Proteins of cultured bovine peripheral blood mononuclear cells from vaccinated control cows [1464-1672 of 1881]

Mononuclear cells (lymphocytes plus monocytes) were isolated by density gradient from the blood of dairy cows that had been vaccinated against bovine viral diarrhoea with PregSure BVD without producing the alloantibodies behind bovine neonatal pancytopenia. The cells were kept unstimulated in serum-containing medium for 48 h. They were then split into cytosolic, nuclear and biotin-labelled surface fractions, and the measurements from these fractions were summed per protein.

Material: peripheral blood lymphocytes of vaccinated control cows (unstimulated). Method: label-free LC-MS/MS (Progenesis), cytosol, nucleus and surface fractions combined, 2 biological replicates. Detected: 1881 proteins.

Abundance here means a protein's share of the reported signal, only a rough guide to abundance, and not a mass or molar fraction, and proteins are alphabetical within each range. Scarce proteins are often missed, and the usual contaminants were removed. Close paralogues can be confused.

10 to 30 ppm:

| gene | protein |
| --- | --- |
| A2VDZ0_BOVIN |  |
| A4IFB8_BOVIN |  |
| A4IFU4_BOVIN |  |
| A5D788_BOVIN |  |
| A5D7R9_BOVIN |  |
| A5PJF5_BOVIN |  |
| A5PJR9_BOVIN |  |
| A5PKA7_BOVIN |  |
| A5PKM3_BOVIN |  |
| A6QNX2_BOVIN |  |
| A7E323_BOVIN |  |
| ABCF2_BOVIN | UniProtKB/Swiss-Prot |
| ACSS3 | Acyl-CoA synthetase short-chain family member 3, mitochondrial |
| ADAM17 | HGNC Symbol |
| ADPRHL2 | EntrezGene |
| ADT2_BOVIN | UniProtKB/Swiss-Prot |
| AK3 | GTP:AMP phosphotransferase AK3, mitochondrial |
| AMIGO3 | EntrezGene |
| AP2B1 | AP-2 complex subunit beta |
| AP3B1_BOVIN | UniProtKB/Swiss-Prot |
| ARHGAP17 | HGNC Symbol |
| ARPC5L | Actin-related protein 2/3 complex subunit 5-like protein |
| ATAD3 | ATPase family AAA domain-containing protein 3 |
| B0LSH3_BOVIN |  |
| BLMH | HGNC Symbol |
| C6K7D3_BOVIN |  |
| CACYBP | Calcyclin-binding protein |
| CD163L1 | EntrezGene |
| CDK5RAP3 | EntrezGene |
| CLPTM1L | EntrezGene |
| CSDE1 | EntrezGene |
| CSN4_BOVIN | UniProtKB/Swiss-Prot |
| CTNNBL1 | EntrezGene |
| CYFIP2 | HGNC Symbol |
| DCUN1D1 | EntrezGene |
| DDX47 | Probable ATP-dependent RNA helicase DDX47 |
| DLD | Dihydrolipoyl dehydrogenase, mitochondrial |
| DRG2_BOVIN | UniProtKB/Swiss-Prot |
| E1BM93_BOVIN |  |
| EM55_BOVIN | UniProtKB/Swiss-Prot |
| ENSBTAP00000006437 |  |
| ENSBTAP00000028060 |  |
| ERMP1 | HGNC Symbol |
| ETFB_BOVIN | UniProtKB/Swiss-Prot |
| EXOSC7 | HGNC Symbol |
| F1MB25_BOVIN |  |
| F1MB84_BOVIN |  |
| F1MGC0_BOVIN |  |
| F1MSA6_BOVIN |  |
| F1N6B8_BOVIN |  |
| FA49A_BOVIN | UniProtKB/Swiss-Prot |
| FOP_BOVIN | UniProtKB/Swiss-Prot |
| GIMAP7 | EntrezGene |
| GP1BA | HGNC Symbol |
| GPR35 | HGNC Symbol |
| GSTO1 | EntrezGene |
| GTF2I | General transcription factor II-I |
| GTPBP1 | GTP-binding protein 1 |
| HDLBP | HGNC Symbol |
| HIBADH | 3-hydroxyisobutyrate dehydrogenase, mitochondrial |
| HMGCS1 | HGNC Symbol |
| IARS2 | HGNC Symbol |
| ISOC1_BOVIN | UniProtKB/Swiss-Prot |
| KCRB_BOVIN | UniProtKB/Swiss-Prot |
| KIF2A | EntrezGene |
| KPNA1 | Importin subunit alpha-5 |
| KRT83_BOVIN | UniProtKB/Swiss-Prot |
| LOC510904 | EntrezGene |
| LTF | Lactotransferrin |
| MACF1 | HGNC Symbol |
| MANF_BOVIN | UniProtKB/Swiss-Prot |
| MAP1S | EntrezGene |
| MGAT2 | HGNC Symbol |
| NAAA | EntrezGene |
| NCF2 | EntrezGene |
| NCOA5 | EntrezGene |
| NDUB9_BOVIN | UniProtKB/Swiss-Prot |
| NIPSNAP3A | EntrezGene |
| NME1-2 | Nucleoside diphosphate kinase A 2 |
| NPEPL1 | EntrezGene |
| NPLOC4 | HGNC Symbol |
| NUP98 | HGNC Symbol |
| OSBPL8 | HGNC Symbol |
| PACS1 | EntrezGene |
| PDCD1LG2 | HGNC Symbol |
| POLR2E | EntrezGene |
| PPID | Peptidyl-prolyl cis-trans isomerase D |
| PPP1R7 | Protein phosphatase 1 regulatory subunit 7 |
| PPP3CA | Protein phosphatase 3 catalytic subunit alpha |
| PSMA2 | Proteasome subunit alpha type-2 |
| PYCR2 | Pyrroline-5-carboxylate reductase 2 |
| Q05B94_BOVIN |  |
| Q08DH9_BOVIN |  |
| Q0V8A9_BOVIN |  |
| Q148H9_BOVIN |  |
| Q148I4_BOVIN |  |
| Q17QT5_BOVIN |  |
| Q1JPB7_BOVIN |  |
| Q1RML6_BOVIN |  |
| Q2KJ55_BOVIN |  |
| Q3MHF0_BOVIN |  |
| Q3MHG3_BOVIN |  |
| Q3MHM0_BOVIN |  |
| Q3SYW3_BOVIN |  |
| Q3SZ15_BOVIN |  |
| Q3T0U3_BOVIN |  |
| Q3ZBY4_BOVIN |  |
| Q5E952_BOVIN |  |
| Q5GF34_BOVIN |  |
| Q7M3H9_BOVIN |  |
| Q862E4_BOVIN |  |
| QSOX2 | HGNC Symbol |
| RAB5A | EntrezGene |
| RAB6B_BOVIN | UniProtKB/Swiss-Prot |
| RAE1 | mRNA export factor |
| RANBP6 | HGNC Symbol |
| RBM25 | HGNC Symbol |
| RCL1_BOVIN | UniProtKB/Swiss-Prot |
| RL26_BOVIN | UniProtKB/Swiss-Prot |
| RNF20 | E3 ubiquitin-protein ligase BRE1A |
| RRP12 | HGNC Symbol |
| RS27A_BOVIN | UniProtKB/Swiss-Prot |
| SACM1L | Phosphatidylinositol-3-phosphatase SAC1 |
| SAR1B | Small COPII coat GTPase SAR1B |
| SCFD1 | HGNC Symbol |
| SEC23IP | HGNC Symbol |
| SEC61A1 | Protein transport protein Sec61 subunit alpha isoform 1 |
| SETD3 | HGNC Symbol |
| SF3B5_BOVIN | UniProtKB/Swiss-Prot |
| SIRPB1 | EntrezGene |
| SLK | HGNC Symbol |
| SMARCC1 | HGNC Symbol |
| SNRPE | EntrezGene |
| SON | EntrezGene |
| SRBD1 | HGNC Symbol |
| STRN | HGNC Symbol |
| SYMPK | HGNC Symbol |
| TAOK3 | HGNC Symbol |
| TBB2B_BOVIN | UniProtKB/Swiss-Prot |
| TCERG1 | HGNC Symbol |
| TFIP11 | EntrezGene |
| TFIP8_BOVIN | UniProtKB/Swiss-Prot |
| THRAP3 | HGNC Symbol |
| THUM1_BOVIN | UniProtKB/Swiss-Prot |
| TMCO1 | Calcium load-activated calcium channel |
| TMEM165 | HGNC Symbol |
| TMEM33 | HGNC Symbol |
| TNFAIP2 | HGNC Symbol |
| TOR2A | Torsin-2A |
| TTC35_BOVIN | UniProtKB/Swiss-Prot |
| TXNRD2 | Thioredoxin reductase 2, mitochondrial |
| U2AF1 | Splicing factor U2AF 35 kDa subunit |
| UBP10_BOVIN | UniProtKB/Swiss-Prot |
| VPS4B | Vacuolar protein sorting-associated protein 4B |
| WBS22_BOVIN | UniProtKB/Swiss-Prot |
| WDFY4 | HGNC Symbol |
| WDR18 | WD repeat-containing protein 18 |
| XRCC6 | HGNC Symbol |

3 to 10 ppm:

| gene | description |
| --- | --- |
| A1L5B7_BOVIN |  |
| A4FV22_BOVIN |  |
| A4IFH7_BOVIN |  |
| A4IFP7_BOVIN |  |
| A5D9G1_BOVIN |  |
| A5PJU0_BOVIN |  |
| A6QLG1_BOVIN |  |
| A6QLR9_BOVIN |  |
| A7YY52_BOVIN |  |
| ADT1_BOVIN | UniProtKB/Swiss-Prot |
| AOFA_BOVIN | UniProtKB/Swiss-Prot |
| BYSL | Bystin |
| CBFB | HGNC Symbol |
| CCDC47 | HGNC Symbol |
| CDC73 | HGNC Symbol |
| CHD2 | EntrezGene |
| COPS2 | EntrezGene |
| CSTF3 | EntrezGene |
| DDX27_BOVIN | UniProtKB/Swiss-Prot |
| E1BED6_BOVIN |  |
| EXOS2_BOVIN | UniProtKB/Swiss-Prot |
| F1MQY1_BOVIN |  |
| F1N6C2_BOVIN |  |
| FAM114A2 | EntrezGene |
| FMR1 | HGNC Symbol |
| G3BP1 | Ras GTPase-activating protein-binding protein 1 |
| GRAP2 | HGNC Symbol |
| GTPBP4 | HGNC Symbol |
| HMGCL | Hydroxymethylglutaryl-CoA lyase, mitochondrial |
| IDE_BOVIN | UniProtKB/Swiss-Prot |
| KDM2A | HGNC Symbol |
| KEL | HGNC Symbol |
| KNG1 | EntrezGene |
| KPNA3 | HGNC Symbol |
| KPRA_BOVIN | UniProtKB/Swiss-Prot |
| MAPK3 | EntrezGene |
| NDRG1 | EntrezGene |
| NUP133 | EntrezGene |
| PLVAP | EntrezGene |
| PPP4C | Serine/threonine-protein phosphatase 4 catalytic subunit |
| PTPRZ1 | HGNC Symbol |
| Q05B79_BOVIN |  |
| Q2HJA6_BOVIN |  |
| RENBP | EntrezGene |
| RFC2 | Replication factor C subunit 2 |
| SCCPDH | EntrezGene |
| SMC2 | HGNC Symbol |
| SNRPB2 | HGNC Symbol |
| THOC3 | THO complex subunit 3 |
| TP53BP1 | HGNC Symbol |
| XRCC5 | EntrezGene |